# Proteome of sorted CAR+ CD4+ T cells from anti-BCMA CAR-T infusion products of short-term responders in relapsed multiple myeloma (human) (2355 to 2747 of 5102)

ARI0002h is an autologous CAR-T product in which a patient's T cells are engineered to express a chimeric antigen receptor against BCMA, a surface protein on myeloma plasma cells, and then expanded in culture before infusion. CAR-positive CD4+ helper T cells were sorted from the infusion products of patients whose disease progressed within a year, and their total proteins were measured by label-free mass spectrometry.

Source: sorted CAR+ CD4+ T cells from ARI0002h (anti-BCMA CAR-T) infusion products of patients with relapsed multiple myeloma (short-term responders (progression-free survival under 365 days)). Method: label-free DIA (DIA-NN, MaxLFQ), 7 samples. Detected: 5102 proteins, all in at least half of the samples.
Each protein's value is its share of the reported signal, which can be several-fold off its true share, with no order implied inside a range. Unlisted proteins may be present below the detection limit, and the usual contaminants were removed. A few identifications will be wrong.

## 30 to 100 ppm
gene_name	name
AAAS	Aladin
AASDHPPT	L-aminoadipate-semialdehyde dehydrogenase-phosphopantetheinyl transferase
ABCF1	ATP-binding cassette sub-family F member 1
ABHD11	sn-1-specific diacylglycerol lipase ABHD11
ABHD16A	Phosphatidylserine lipase ABHD16A
ACADSB	Short/branched chain specific acyl-CoA dehydrogenase, mitochondrial
ACAP2	Arf-GAP with coiled-coil, ANK repeat and PH domain-containing protein 2
ACOT8	Acyl-coenzyme A thioesterase 8
ACP2	Lysosomal acid phosphatase
ACTR10	Actin-related protein 10
AKR7A2	Aflatoxin B1 aldehyde reductase member 2
AKT1	RAC-alpha serine/threonine-protein kinase
ALDH16A1	Aldehyde dehydrogenase family 16 member A1
ALDH1B1	Aldehyde dehydrogenase X, mitochondrial
ALDH4A1	Delta-1-pyrroline-5-carboxylate dehydrogenase, mitochondrial
ALG2	Alpha-1,3/1,6-mannosyltransferase ALG2
ALG8	Dolichyl pyrophosphate Glc1Man9GlcNAc2 alpha-1,3-glucosyltransferase
AMFR	E3 ubiquitin-protein ligase AMFR
AMPD2	AMP deaminase 2
ANXA3	Annexin A3
AP1G2	AP-1 complex subunit gamma-like 2
AP1S2	AP-1 complex subunit sigma-2
AP2A2	AP-2 complex subunit alpha-2
AP3B1	AP-3 complex subunit beta-1
ARFGEF1	Brefeldin A-inhibited guanine nucleotide-exchange protein 1
ARID1A	AT-rich interactive domain-containing protein 1A
ARIH1	E3 ubiquitin-protein ligase ARIH1
ARL3	ADP-ribosylation factor-like protein 3
ARMC1	Armadillo repeat-containing protein 1
ARRB1	Beta-arrestin-1
ASH2L	Set1/Ash2 histone methyltransferase complex subunit ASH2
ASS1	Argininosuccinate synthase
ATG3	Ubiquitin-like-conjugating enzyme ATG3
ATOX1	Copper transport protein ATOX1
ATP5IF1	ATPase inhibitor, mitochondrial
ATP6AP2	Renin receptor
ATP6V1G1	V-type proton ATPase subunit G 1
ATPAF1	ATP synthase mitochondrial F1 complex assembly factor 1
ATXN2L	Ataxin-2-like protein
BAK1	Bcl-2 homologous antagonist/killer
BCAS2	Pre-mRNA-splicing factor SPF27
BCS1L	Mitochondrial chaperone BCS1
BIN1	Myc box-dependent-interacting protein 1
BLMH	Bleomycin hydrolase
BPNT2	Golgi-resident adenosine 3',5'-bisphosphate 3'-phosphatase
C3orf38	Uncharacterized protein C3orf38
CALU	Calumenin
CARD19	Caspase recruitment domain-containing protein 19
CASP4	Caspase-4
CASP6	Caspase-6
CBX1	Chromobox protein homolog 1
CCDC134	Coiled-coil domain-containing protein 134
CCDC93	Coiled-coil domain-containing protein 93
CD38	ADP-ribosyl cyclase/cyclic ADP-ribose hydrolase 1
CD58	Lymphocyte function-associated antigen 3
CDC16	Cell division cycle protein 16 homolog
CDC23	Cell division cycle protein 23 homolog
CDK11B	Cyclin-dependent kinase 11B
CEBPZ	CCAAT/enhancer-binding protein zeta
CHAF1B	Chromatin assembly factor 1 subunit B
CIAPIN1	Anamorsin
CLCC1	Chloride channel CLIC-like protein 1
CMTR1	Cap-specific mRNA (nucleoside-2'-O-)-methyltransferase 1
CNOT11	CCR4-NOT transcription complex subunit 11
COPS6	COP9 signalosome complex subunit 6
CRAT	Carnitine O-acetyltransferase
CSRP1	Cysteine and glycine-rich protein 1
CTCF	Transcriptional repressor CTCF
CTR9	RNA polymerase-associated protein CTR9 homolog
CUL3	Cullin-3
CWC15	Spliceosome-associated protein CWC15 homolog
CZIB	CXXC motif containing zinc binding protein
DCAF7	DDB1- and CUL4-associated factor 7
DDX50	ATP-dependent RNA helicase DDX50
DGKE	Diacylglycerol kinase epsilon
DGUOK	Deoxyguanosine kinase, mitochondrial
DHFR	Dihydrofolate reductase
DHRS1	Dehydrogenase/reductase SDR family member 1
DHRS4	Dehydrogenase/reductase SDR family member 4
DHX36	ATP-dependent DNA/RNA helicase DHX36
DIS3	Exosome complex exonuclease RRP44
DMAP1	DNA methyltransferase 1-associated protein 1
DNAJB12	DnaJ homolog subfamily B member 12
DNAJB6	DnaJ homolog subfamily B member 6
DNAJC1	DnaJ homolog subfamily C member 1
DNAJC13	DnaJ homolog subfamily C member 13
DNASE2	Deoxyribonuclease-2-alpha
DOCK7	Dedicator of cytokinesis protein 7
DPP9	Dipeptidyl peptidase 9
DRG2	Developmentally-regulated GTP-binding protein 2
DTD1	D-aminoacyl-tRNA deacylase 1
EARS2	Nondiscriminating glutamyl-tRNA synthetase EARS2, mitochondrial
ECHDC1	Ethylmalonyl-CoA decarboxylase
ECI2	Enoyl-CoA delta isomerase 2
EIF3J	Eukaryotic translation initiation factor 3 subunit J
ELAC2	Zinc phosphodiesterase ELAC protein 2
ELMO2	Engulfment and cell motility protein 2
ENDOD1	Endonuclease domain-containing 1 protein
ENSA	Alpha-endosulfine
ENTPD1	Ectonucleoside triphosphate diphosphohydrolase 1
EPG5	Ectopic P granules protein 5 homolog
ERGIC1	Endoplasmic reticulum-Golgi intermediate compartment protein 1
ETNK1	Ethanolamine kinase 1
EXOSC1	Exosome complex component CSL4
EXOSC2	Exosome complex component RRP4
EXOSC6	Exosome complex component MTR3
EZH2	Histone-lysine N-methyltransferase EZH2
FAF1	FAS-associated factor 1
FAM107B	Protein FAM107B
FAM210A	Protein FAM210A
FAR1	Fatty acyl-CoA reductase 1
FECH	Ferrochelatase, mitochondrial
FGD3	FYVE, RhoGEF and PH domain-containing protein 3
FLAD1	FAD synthase
FLI1	Friend leukemia integration 1 transcription factor
FN3KRP	Ketosamine-3-kinase
FOXRED1	FAD-dependent oxidoreductase domain-containing protein 1
FTSJ3	pre-rRNA 2'-O-ribose RNA methyltransferase FTSJ3
GABPA	GA-binding protein alpha chain
GABPB1	GA-binding protein subunit beta-1
GAK	Cyclin-G-associated kinase
GALNT1	Polypeptide N-acetylgalactosaminyltransferase 1
GALNT2	Polypeptide N-acetylgalactosaminyltransferase 2
GALT	Galactose-1-phosphate uridylyltransferase
GAPVD1	GTPase-activating protein and VPS9 domain-containing protein 1
GCLM	Glutamate--cysteine ligase regulatory subunit
GID8	Glucose-induced degradation protein 8 homolog
GMDS	GDP-mannose 4,6 dehydratase
GNAQ	Guanine nucleotide-binding protein G(q) subunit alpha
GNE	Bifunctional UDP-N-acetylglucosamine 2-epimerase/N-acetylmannosamine kinase
GNLY	Granulysin
GNPDA1	Glucosamine-6-phosphate deaminase 1
GNS	N-acetylglucosamine-6-sulfatase
GOLGA7	Golgin subfamily A member 7
GOSR1	Golgi SNAP receptor complex member 1
GPAT4	Glycerol-3-phosphate acyltransferase 4
GPR89A/GPR89B	Golgi pH regulator A
GRIPAP1	GRIP1-associated protein 1
GSK3A	Glycogen synthase kinase-3 alpha
GTF2F1	General transcription factor IIF subunit 1
GUK1	Guanylate kinase
GZMK	Granzyme K
H1-0	Histone H1.0
HBS1L	HBS1-like protein
HGS	Hepatocyte growth factor-regulated tyrosine kinase substrate
HIF1AN	Hypoxia-inducible factor 1-alpha inhibitor
HK2	Hexokinase-2
HSF1	Heat shock factor protein 1
HSPA14	Heat shock 70 kDa protein 14
INPP5D	Phosphatidylinositol 3,4,5-trisphosphate 5-phosphatase 1
INTS11	Integrator complex subunit 11
INTS13	Integrator complex subunit 13
IPO4	Importin-4
ITGA4	Integrin alpha-4
ITPR1	Inositol 1,4,5-trisphosphate-gated calcium channel ITPR1
IWS1	Protein IWS1 homolog
JAK3	Tyrosine-protein kinase JAK3
JPT2	Jupiter microtubule associated homolog 2
KIFC1	Kinesin-like protein KIFC1
LARS2	Leucine--tRNA ligase, mitochondrial
LAS1L	Ribosomal biogenesis protein LAS1L
LIPA	Lysosomal acid lipase/cholesteryl ester hydrolase
LNPK	Endoplasmic reticulum junction formation protein lunapark
LRRC8C	Volume-regulated anion channel subunit LRRC8C
LRRC8D	Volume-regulated anion channel subunit LRRC8D
LSM12	Protein LSM12
LSM14A	Protein LSM14 homolog A
LSM3	U6 snRNA-associated Sm-like protein LSm3
MAN1A1	Mannosyl-oligosaccharide 1,2-alpha-mannosidase IA
MAN2A1	Alpha-mannosidase 2
MAP2K7	Dual specificity mitogen-activated protein kinase kinase 7
MAP4K4	Mitogen-activated protein kinase kinase kinase kinase 4
MAVS	Mitochondrial antiviral-signaling protein
MAX	Protein max
MB21D2	Nucleotidyltransferase MB21D2
MCM10	Protein MCM10 homolog
METTL13	eEF1A lysine and N-terminal methyltransferase
METTL15	12S rRNA N(4)-cytidine methyltransferase METTL15
MFSD10	Major facilitator superfamily domain-containing protein 10
MGAT1	Alpha-1,3-mannosyl-glycoprotein 2-beta-N-acetylglucosaminyltransferase
MGAT2	Alpha-1,6-mannosyl-glycoprotein 2-beta-N-acetylglucosaminyltransferase
MGMT	Methylated-DNA--protein-cysteine methyltransferase
MGST3	Glutathione S-transferase 3, mitochondrial
MIA2	Melanoma inhibitory activity protein 2
MLF2	Myeloid leukemia factor 2
MMGT1	ER membrane protein complex subunit 5
MOB4	MOB-like protein phocein
MRE11	Double-strand break repair protein MRE11
MRPL15	Large ribosomal subunit protein uL15m
MRPL27	Large ribosomal subunit protein bL27m
MRPL30	Large ribosomal subunit protein uL30m
MRPL45	Large ribosomal subunit protein mL45
MRPL58	Large ribosomal subunit protein mL62
MRPS14	Small ribosomal subunit protein uS14m
MRPS17	Small ribosomal subunit protein uS17m
MRPS21	Small ribosomal subunit protein bS21m
MRPS22	Small ribosomal subunit protein mS22
MRPS28	Small ribosomal subunit protein bS1m
MT-ATP8	ATP synthase F(0) complex subunit 8
MTCH1	Mitochondrial carrier homolog 1
MTHFS	5-formyltetrahydrofolate cyclo-ligase
MYBBP1A	Myb-binding protein 1A
NAAA	N-acylethanolamine-hydrolyzing acid amidase
NAGA	Alpha-N-acetylgalactosaminidase
NDC80	Kinetochore protein NDC80 homolog
NDUFA3	NADH dehydrogenase [ubiquinone] 1 alpha subcomplex subunit 3
NECAP2	Adaptin ear-binding coat-associated protein 2
NEK9	Serine/threonine-protein kinase Nek9
NFS1	Cysteine desulfurase
NFYC	Nuclear transcription factor Y subunit gamma
NIFK	MKI67 FHA domain-interacting nucleolar phosphoprotein
NIPSNAP3A	Protein NipSnap homolog 3A
NIT1	Deaminated glutathione amidase
NKRF	NF-kappa-B-repressing factor
NOC3L	Nucleolar complex protein 3 homolog
NOP16	Nucleolar protein 16
NOSIP	Nitric oxide synthase-interacting protein
NSMCE3	Non-structural maintenance of chromosomes element 3 homolog
NTMT1	N-terminal Xaa-Pro-Lys N-methyltransferase 1
NTPCR	Cancer-related nucleoside-triphosphatase
NUCB2	Nucleobindin-2
NUF2	Kinetochore protein Nuf2
NUP43	Nucleoporin Nup43
OPA3	Optic atrophy 3 protein
OPTN	Optineurin
ORC6	Origin recognition complex subunit 6
OSBP	Oxysterol-binding protein 1
OSTC	Oligosaccharyltransferase complex subunit OSTC
P4HA1	Prolyl 4-hydroxylase subunit alpha-1
PAF1	RNA polymerase II-associated factor 1 homolog
PAK1IP1	p21-activated protein kinase-interacting protein 1
PBRM1	Protein polybromo-1
PDAP1	28 kDa heat- and acid-stable phosphoprotein
PDHX	Pyruvate dehydrogenase protein X component, mitochondrial
PEA15	Astrocytic phosphoprotein PEA-15
PELP1	Proline-, glutamic acid- and leucine-rich protein 1
PEX16	Peroxisomal membrane protein PEX16
PFDN5	Prefoldin subunit 5
PIGU	GPI-anchor transamidase component PIGU
PIK3CD	Phosphatidylinositol 4,5-bisphosphate 3-kinase catalytic subunit delta isoform
PIK3R1	Phosphatidylinositol 3-kinase regulatory subunit alpha
PITHD1	PITH domain-containing protein 1
PMM2	Phosphomannomutase 2
PNO1	RNA-binding protein PNO1
PNPLA6	Patatin-like phospholipase domain-containing protein 6
PNPT1	Polyribonucleotide nucleotidyltransferase 1, mitochondrial
POGLUT2	Protein O-glucosyltransferase 2
POGZ	Pogo transposable element with ZNF domain
POLD2	DNA polymerase delta subunit 2
POP1	Ribonucleases P/MRP protein subunit POP1
PPP1R12A	Protein phosphatase 1 regulatory subunit 12A
PPP1R14B	Protein phosphatase 1 regulatory subunit 14B
PPP4R3A	Serine/threonine-protein phosphatase 4 regulatory subunit 3A
PPP6R3	Serine/threonine-protein phosphatase 6 regulatory subunit 3
PRCP	Lysosomal Pro-X carboxypeptidase
PRDX4	Peroxiredoxin-4
PREX1	Phosphatidylinositol 3,4,5-trisphosphate-dependent Rac exchanger 1 protein
PRIM1	DNA primase small subunit
PRKAG1	5'-AMP-activated protein kinase subunit gamma-1
PRKRA	Interferon-inducible double-stranded RNA-dependent protein kinase activator A
PRXL2A	Peroxiredoxin-like 2A
PSD4	PH and SEC7 domain-containing protein 4
PSMD10	26S proteasome non-ATPase regulatory subunit 10
PSPH	Phosphoserine phosphatase
PTPN9	Tyrosine-protein phosphatase non-receptor type 9
PTPRJ	Receptor-type tyrosine-protein phosphatase eta
PWP1	Periodic tryptophan protein 1 homolog
PYCR1	Pyrroline-5-carboxylate reductase 1, mitochondrial
RAB2B	Ras-related protein Rab-2B
RAB37	Ras-related protein Rab-37
RAB39B	Ras-related protein Rab-39B
RABAC1	Prenylated Rab acceptor protein 1
RABL3	Rab-like protein 3
RAD23A	UV excision repair protein RAD23 homolog A
RARS2	Probable arginine--tRNA ligase, mitochondrial
RBM10	RNA-binding protein 10
RBM15	RNA-binding protein 15
RDH14	Retinol dehydrogenase 14
RFC1	Replication factor C subunit 1
RHOF	Rho-related GTP-binding protein RhoF
RHOT2	Mitochondrial Rho GTPase 2
RIOX1	Ribosomal oxygenase 1
RIPOR2	Rho family-interacting cell polarization regulator 2
RNASET2	Ribonuclease T2
RNF126	E3 ubiquitin-protein ligase RNF126
RP2	Protein XRP2
RPF2	Ribosome production factor 2 homolog
RPIA	Ribose-5-phosphate isomerase
RPS6KA1	Ribosomal protein S6 kinase alpha-1
RPS6KA5	Ribosomal protein S6 kinase alpha-5
RRM2B	Ribonucleoside-diphosphate reductase subunit M2 B
RRP12	RRP12-like protein
RRS1	Ribosome biogenesis regulatory protein homolog
RSU1	Ras suppressor protein 1
RUSF1	RUS family member 1
SARS2	Serine--tRNA ligase, mitochondrial
SART1	U4/U6.U5 tri-snRNP-associated protein 1
SASH3	SAM and SH3 domain-containing protein 3
SBF1	Myotubularin-related protein 5
SCFD2	Sec1 family domain-containing protein 2
SCPEP1	Retinoid-inducible serine carboxypeptidase
SELENOS	Selenoprotein S
SFXN2	Sideroflexin-2
SH3GL1	Endophilin-A2
SHMT1	Serine hydroxymethyltransferase, cytosolic
SIN3A	Paired amphipathic helix protein Sin3a
SKAP1	Src kinase-associated phosphoprotein 1
SLAMF1	Signaling lymphocytic activation molecule
SLC25A19	Mitochondrial thiamine pyrophosphate carrier
SLC25A40	Mitochondrial glutathione transporter SLC25A40
SLC27A2	Long-chain fatty acid transport protein 2
SLC38A1	Sodium-coupled neutral amino acid symporter 1
SLC7A1	High affinity cationic amino acid transporter 1
SLFN11	Schlafen family member 11
SLTM	SAFB-like transcription modulator
SMAD3	Mothers against decapentaplegic homolog 3
SMARCA2	SWI/SNF-related matrix-associated actin-dependent regulator of chromatin subfamily A member 2
SMARCB1	SWI/SNF-related matrix-associated actin-dependent regulator of chromatin subfamily B member 1
SMARCC1	SWI/SNF complex subunit SMARCC1
SMC6	Structural maintenance of chromosomes protein 6
SNX17	Sorting nexin-17
SOAT1	Sterol O-acyltransferase 1
SP140	Nuclear body protein SP140
SPDL1	Protein Spindly
SPNS1	Protein spinster homolog 1
SPOUT1	28S rRNA (uridine-N(3))-methyltransferase
SRFBP1	Serum response factor-binding protein 1
SRSF10	Serine/arginine-rich splicing factor 10
SRSF4	Serine/arginine-rich splicing factor 4
STAG1	Cohesin subunit SA-1
STAT4	Signal transducer and activator of transcription 4
STK17B	Serine/threonine-protein kinase 17B
STK38	Serine/threonine-protein kinase 38
STX3	Syntaxin-3
STX7	Syntaxin-7
STX8	Syntaxin-8
SUPT5H	Transcription elongation factor SPT5
SUPT6H	Transcription elongation factor SPT6
SUPV3L1	ATP-dependent RNA helicase SUPV3L1, mitochondrial
TCERG1	Transcription elongation regulator 1
TGFB1	Transforming growth factor beta-1 proprotein
TK1	Thymidine kinase, cytosolic
TM9SF1	Transmembrane 9 superfamily member 1
TMA7	Translation machinery-associated protein 7
TMED3	Transmembrane emp24 domain-containing protein 3
TMED7	Transmembrane emp24 domain-containing protein 7
TMEM106B	Transmembrane protein 106B
TMEM126A	Transmembrane protein 126A
TMEM209	Transmembrane protein 209
TMEM30A	Cell cycle control protein 50A
TNFSF10	Tumor necrosis factor ligand superfamily member 10
TOLLIP	Toll-interacting protein
TOR1AIP2	Torsin-1A-interacting protein 2
TP53RK	EKC/KEOPS complex subunit TP53RK
TRAPPC4	Trafficking protein particle complex subunit 4
TRIM16	Tripartite motif-containing protein 16
TRIM65	E3 ubiquitin-protein ligase TRIM65
TRIP12	E3 ubiquitin-protein ligase TRIP12
TRPV2	Transient receptor potential cation channel subfamily V member 2
TST	Thiosulfate sulfurtransferase
TTC1	Tetratricopeptide repeat protein 1
TUBGCP3	Gamma-tubulin complex component 3
TXLNA	Alpha-taxilin
TXNDC17	Thioredoxin domain-containing protein 17
TXNRD2	Thioredoxin reductase 2, mitochondrial
UBE2Z	Ubiquitin-conjugating enzyme E2 Z
UBE3A	Ubiquitin-protein ligase E3A
UBIAD1	UbiA prenyltransferase domain-containing protein 1
UBR7	Putative E3 ubiquitin-protein ligase UBR7
UBXN1	UBX domain-containing protein 1
UQCR10	Cytochrome b-c1 complex subunit 9
UROD	Uroporphyrinogen decarboxylase
USE1	Vesicle transport protein USE1
USP36	Ubiquitin carboxyl-terminal hydrolase 36
USP47	Ubiquitin carboxyl-terminal hydrolase 47
UTP15	U3 small nucleolar RNA-associated protein 15 homolog
UTP18	U3 small nucleolar RNA-associated protein 18 homolog
UTP4	U3 small nucleolar RNA-associated protein 4 homolog
VMP1	Vacuole membrane protein 1
VTI1A	Vesicle transport through interaction with t-SNAREs homolog 1A
WAPL	Wings apart-like protein homolog
WDR3	WD repeat-containing protein 3
WDR75	WD repeat-containing protein 75
XPNPEP3	Xaa-Pro aminopeptidase 3
XRN1	5'-3' exoribonuclease 1
YBX3	Y-box-binding protein 3
YME1L1	ATP-dependent zinc metalloprotease YME1L1
YY1	Transcriptional repressor protein YY1
ZC3H13	Zinc finger CCCH domain-containing protein 13
ZC3H14	Zinc finger CCCH domain-containing protein 14
ZC3H15	Zinc finger CCCH domain-containing protein 15
ZDHHC17	Palmitoyltransferase ZDHHC17
ZNF326	DBIRD complex subunit ZNF326